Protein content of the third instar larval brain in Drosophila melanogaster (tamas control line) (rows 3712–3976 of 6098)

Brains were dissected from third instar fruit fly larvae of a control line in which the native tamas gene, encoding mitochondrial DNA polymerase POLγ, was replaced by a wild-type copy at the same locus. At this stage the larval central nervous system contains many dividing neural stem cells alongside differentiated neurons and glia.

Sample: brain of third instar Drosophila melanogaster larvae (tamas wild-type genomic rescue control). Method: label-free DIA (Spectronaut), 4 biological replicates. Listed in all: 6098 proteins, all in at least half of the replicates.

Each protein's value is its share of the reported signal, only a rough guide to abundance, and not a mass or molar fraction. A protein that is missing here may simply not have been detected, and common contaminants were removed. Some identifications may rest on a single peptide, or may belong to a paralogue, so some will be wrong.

Symbol	Name	Abundance (ppm)
jumu	DOMINA protein	19
RN-tre	Related to the N terminus of tre oncogene, isoform A	19
Dmel\CG4022	LD09868p	19
Dmel\CG42245	GEO02494p1	19
stw	Straw, isoform G	19
mRpS21	Mitochondrial ribosomal protein S21, isoform A	19
ICA69	GH23156p	19
NiPp1	Nuclear inhibitor of protein phosphatase 1	19
CG11935	palmitoyl-protein hydrolase	19
CK02656	Uncharacterized protein, isoform B	19
THADA	tRNA (32-2'-O)-methyltransferase regulator THADA	19
CYC4	RING-type E3 ubiquitin transferase	19
Dmel\CG15877	IP09724p	19
Dmel\CG6674	Protein TSSC4	19
IntS9	Integrator complex subunit 9	19
l(1)G0004	RNA-binding protein pno1	19
Dmel\CG31098	CHK domain-containing protein	19
CG17931	Putative SERF-like protein	19
kairos	GH13094p	19
Mat89Ba	Nucleolar protein 6	19
CG8414	Polynucleotide 5'-hydroxyl-kinase NOL9	19
Mettl3	N(6)-adenosine-methyltransferase MT-A70-like protein	19
Arl1	ADP-ribosylation factor-like protein 1	19
Pdk	[Pyruvate dehydrogenase (acetyl-transferring)] kinase, mitochondrial	19
EG:BACR37P7.8	EG:BACR37P7.8 protein	18
SNF4Agamma	IP17340p	18
Dmel\CG31223	HIT-type domain-containing protein	18
Polr2G	DNA-directed RNA polymerase II subunit RPB7	18
Dmel\CG31937	IP05441p	18
pasha	Partner of drosha, isoform B	18
hoe2	Hoepel2	18
Gprk2	G protein-coupled receptor kinase 2	18
Dscam4	Down syndrome cell adhesion molecule 4, isoform H	18
alpha-Man-IIa	Alpha-mannosidase 2	18
Dmel\CG17168	RE68879p	18
l(2)37Cb	RNA helicase	18
tgo	Aryl hydrocarbon receptor nuclear translocator homolog	18
Pepck2	Phosphoenolpyruvate carboxykinase (GTP)	18
Dmel\CG11807	SD03973p	18
Dmel\CG8500	FI18258p1	18
Pdk1	3-phosphoinositide-dependent protein kinase 1	18
Smn	Survival motor neuron protein	18
Pp1alpha-96A	Serine/threonine-protein phosphatase alpha-1 isoform	18
Pacs	AT03104p	18
Dmel\CG11123	RH42110p	18
CG10628	GTP-binding protein 10 homolog	18
MTPAP	Poly(A) RNA polymerase, mitochondrial	18
Dmel\CG8001	GH28796p	18
Mgat4b	Uncharacterized protein	18
Irk3	Inwardly rectifying potassium channel 3, isoform C	18
Xpd	General transcription and DNA repair factor IIH helicase subunit XPD	18
Dmel\CG15141	LD24839p	18
Nct	Nicastrin	18
Lerp	Lysosomal enzyme receptor protein, isoform E	18
Rab30	Ras-related protein Rab-30	18
Vps53	Vacuolar protein sorting-associated protein 53 homolog	18
Sirup	Succinate dehydrogenase assembly factor 4, mitochondrial	18
MAP1B	Methionine aminopeptidase	18
ChT	High-affinity choline transporter 1	18
Miro	Mitochondrial Rho GTPase	18
Trl	Transcription activator GAGA	18
Cyp9c1	Cytochrome P450 9c1	18
Dmel\CG1965	LD29489p	18
Dmel\CG44956	Salivary gland-derived secreted factor	18
Pgant9	Putative polypeptide N-acetylgalactosaminyltransferase 9	18
SerRS-m	Seryl-tRNA synthetase	18
loqs	Protein Loquacious	18
olf413	MOXD1 homolog 2	18
l(2)10685	NOL1/NOP2/Sun domain family member 4	18
RabX6	RabX6, isoform B	18
Dmel\CG4908	BCS1-like protein	18
Dmel\CG14275	Protein quiver	18
Gasp	Gasp, isoform A	18
Polr3D	FI04119p	18
Ptp4E	Protein-tyrosine-phosphatase	18
Dmel\CG3630	Uncharacterized protein, isoform B	18
RIOK2	Non-specific serine/threonine protein kinase	18
RhoGAP92B	Rho GTPase-activating protein 92B	18
dikar	Dikar, isoform D	18
Ho	Heme oxygenase	18
mEFTu2	Elongation factor Tu, mitochondrial	18
Cyp12a4	Probable cytochrome P450 12a4, mitochondrial	18
Dsk	Drosulfakinins	18
Scm	Polycomb protein Scm	18
CG13284-RB	MIP22165p	18
Cyp6u1	Probable cytochrome P450 6u1	18
PQBP1	LD40504p	18
Pyroxd1	Pyridine nucleotide-disulfide oxidoreductase domain-containing protein 1	18
Dmel\CG11370	Uncharacterized protein, isoform B	18
chn	Protein charlatan	18
RabGGTb	Geranylgeranyl transferase type-2 subunit beta	18
CG14043	KIF-binding protein	18
gb	GH08870p	18
Jabba	Jabba, isoform F	18
Sec5	Exocyst complex component 2	18
Dmel\CG17002	Uncharacterized protein, isoform D	18
tinc	Protein tincar	18
ktub	Protein king tubby	18
Cen	Centrocortin, isoform A	18
Ube4A	Ubiquitin conjugation factor E4 A	18
HDAC6	Histone deacetylase 6, isoform E	18
Dmel\CG15908	Synaptic plasticity regulator PANTS	18
Dmel\CG43066	Transporter	18
Brd8	Bromodomain containing 8	18
htt	Huntingtin, isoform A	18
Nep3	Neprilysin-3	18
CT18701	Cubilin 2	18
RH61753p	MICOS complex subunit MIC10	18
Cyp6a13	Probable cytochrome P450 6a13	18
Qsox1	Sulfhydryl oxidase	18
hig	Locomotion-related protein Hikaru genki	18
CG4639	LD28458p	18
Cdk7	Cell division protein kinase 7	18
VhaM9.7-a	V-type proton ATPase subunit	18
Sema2b	Semaphorin 2b, isoform D	18
GstE14	Glutathione S-transferase E14	18
Dmel\CG31087	Uncharacterized protein, isoform A	18
Dmel\CG15456	Migration and invasion enhancer 1	18
dlp	Dally-like, isoform C	17
w	Protein white	17
lsn	Vacuolar-sorting protein SNF8	17
mei-38	Meiotic 38, isoform C	17
BcDNA:RH34302	GEO09602p1	17
Lsm12a	LSM12 homolog A	17
mfas	MIP15217p	17
MED20	Mediator of RNA polymerase II transcription subunit 20	17
Dronc	Caspase Dronc	17
chrb	Protein charybde	17
Dmel\CG14883	FI21838p1	17
Dmel\CG6700	Uncharacterized protein, isoform A	17
HmgZ	High mobility group protein Z	17
cnk	Connector enhancer of KSR protein CNK	17
CG40498-RF	FI20903p1	17
temp	LD45906p	17
DCTN6-p27	Dynactin subunit 6	17
St2	MIP25022p1	17
PolE2	DNA polymerase epsilon subunit 2	17
Dmel\CG3999	Glycine cleavage system P protein	17
sti	Sticky, isoform B	17
Dmel\CG2794	PfkB domain-containing protein	17
Rdl	Gamma-aminobutyric acid receptor subunit beta	17
Tbc1d15-17	TBC1 domain family member 15	17
MED7	Mediator of RNA polymerase II transcription subunit 7	17
RhoGAP19D	Rho GTPase activating protein at 19D, isoform C	17
zfh2	Zinc finger protein 2	17
tei	Uncharacterized protein, isoform A	17
Dmel\CG15099	Uncharacterized protein, isoform B	17
Hacd2	Very-long-chain (3R)-3-hydroxyacyl-CoA dehydratase	17
CG3805	Uncharacterized protein, isoform F	17
Klp68D	Kinesin-like protein Klp68D	17
Dmel\CG18528	RE57978p	17
Noc1	Nucleolar complex protein 1	17
hbs	Hibris, isoform B	17
mbc	Myoblast city, isoform B	17
Gyg	Glycogenin, isoform D	17
Nle	Protein Notchless	17
dpy	Dumpy, isoform J	17
Dmel\CG16721	LD23868p	17
Dlip2	Dorsal interacting protein 2	17
Ror	Tyrosine-protein kinase transmembrane receptor Ror	17
Sph242	Phenoloxidase-activating factor 2	17
Dmel\CG7646	Uncharacterized protein, isoform A	17
Dmel\CG9304	Uncharacterized protein, isoform A	17
Tgt	Queuine tRNA-ribosyltransferase catalytic subunit	17
CG17341	Uncharacterized protein, isoform E	17
Snapin	SNAPIN protein homolog	17
rtet	BcDNA.LD28419	17
Dmel\CG11537	GH21943p	17
Fgop2	FGFR1 oncogene partner 2 homolog	17
Dmel\CG2225	Uncharacterized protein, isoform B	17
Rbbp5	Retinoblastoma-binding protein 5 homolog	17
Dmel\CG15890	FI18259p1	17
Dmel\CG30392	Uncharacterized protein, isoform A	17
Polr3A	DNA-directed RNA polymerase subunit	17
Dmel\CG6765	Uncharacterized protein, isoform C	17
Dmel\CG8929	Uncharacterized protein, isoform C	17
Dmel\CG9839	LD40589p	17
CG17726	Protein arginine methyltransferase NDUFAF7 homolog, mitochondrial	17
phol	LD31045p	17
unc-13	Unc-13, isoform E	17
alpha-Man-Ib	alpha-1,2-Mannosidase	17
CG31760	Probable G-protein coupled receptor CG31760	17
Trs23	Trafficking protein particle complex subunit	17
Dmel\CG9775	RE74585p	17
Dscam2	Cell adhesion molecule Dscam2	17
CG10214	Probable oligoribonuclease	17
KLHL18	Kelch-like protein diablo	17
BcDNA:AT09463	Uncharacterized protein, isoform A	17
G6pd	Glucose-6-phosphate 1-dehydrogenase	16
ReepA	Receptor expression-enhancing protein	16
feo	Fascetto	16
Dmel\CG16824	Coiled-coil domain-containing protein 72 homolog	16
abitram	Protein Abitram	16
CycA	G2/mitotic-specific cyclin-A	16
Bet1	Blocked early in transport 1, isoform A	16
Dmel\CG14312	GEO12060p1	16
Ing3	Inhibitor of growth protein	16
beat-Ic	Beaten path Ic	16
NEST:bs33f03	GPN-loop GTPase 3	16
Cog4	Conserved oligomeric Golgi complex subunit 4	16
Dmel\CG6683	LD07728p	16
Dmel\CG12499	Nucleolar pre-ribosomal-associated protein 1	16
rudhira	Rudhira, isoform G	16
Dmel\CG11127	GH12965p	16
l(2)05287	FI12406p	16
Cpr49Ag	Cuticular protein 49Ag	16
HP1c	Heterochromatin protein 1c	16
BcDNA:SD10961	Methionine synthase reductase	16
bru3	Bruno 3, isoform Q	16
apt	Regulatory protein zeste	16
Wdr33	LD24014p	16
Dmel\CG32544	Uncharacterized protein, isoform A	16
CG1785	Ribosome biogenesis protein NOP53	16
Tbc1d22	LD44506p	16
CDK2AP1	CDK2-associated protein 1, isoform B	16
CG5065	Putative fatty acyl-CoA reductase CG5065	16
kz	Probable ATP-dependent RNA helicase kurz	16
Dmel\CG14985	FI11682p	16
Oatp74D	Solute carrier organic anion transporter family member 74D	16
Trissin	Trissin	16
cg7879	FI22004p1	16
IntS12	Integrator complex subunit 12	16
norpA	1-phosphatidylinositol 4,5-bisphosphate phosphodiesterase	16
Dmel\CG5447	Ras modification protein ERF4	16
Mpp6	GEO07784p1	16
mRpL50	39S ribosomal protein L50, mitochondrial	16
Pitslre	Serine/threonine-protein kinase PITSLRE	16
Rrp42	Ribosomal RNA-processing protein 42	16
Bgb	Protein big brother	16
WDR79	Telomerase Cajal body protein 1 homolog	16
brun	Protein brunelleschi	16
BcDNA:AT26906	MICOS complex subunit MIC13	16
Dmel\CG6834	FI23918p1	16
ct	Homeobox protein cut	16
ifc	Sphingolipid delta(4)-desaturase DES1	16
CG6994	ATP-dependent RNA helicase	16
Exo70	Exocyst complex component 7	16
Su(var)2-HP2	Su(Var)2-HP2, isoform A	16
BcDNA:RE44624	Uncharacterized protein, isoform B	16
Dmel\CG9636	Uncharacterized protein, isoform D	16
Ugt302K1	UDP-glucuronosyltransferase	16
Flacc	Fl(2)d-associated complex component	16
Nubpl	Iron-sulfur cluster transfer protein Nubpl	16
Uqcc1	Ubiquinol-cytochrome c reductase complex assembly factor 1	16
Tcs5	Non-specific serine/threonine protein kinase	16
Dmel\CG9581	GH19483p	16
Vsp37A	EG:115C2.5 protein	16
Mtmr6	Phosphatidylinositol-3-phosphate phosphatase	16
lbk	Lambik	16
Nmd3	60S ribosomal export protein NMD3	16
Dmel\CG17211	VWFC domain-containing protein	16
mGluR	Metabotropic glutamate receptor	16
pea	ATP-dependent RNA helicase DHX8	16
Ubx	Homeotic protein ultrabithorax	16
Taf8	Transcription initiation factor TFIID subunit 8	16
mtTFB2	Dimethyladenosine transferase 2, mitochondrial	16
PIP5K59B	Phosphatidylinositol 4-phosphate 5-kinase 59B, isoform F	16
CAH3	Carbonic anhydrase 3, isoform A	16
Pvr	PDGF-and VEGF-receptor related, isoform G	16
sra	Protein sarah	16
GluRIA	Glutamate receptor 1	16
ND-51L1	Complex I-51kD	16
tsh	Protein teashirt	16
Sap30	Histone deacetylase complex subunit SAP30 homolog	16
Spn43Aa	Serpin 43Aa	16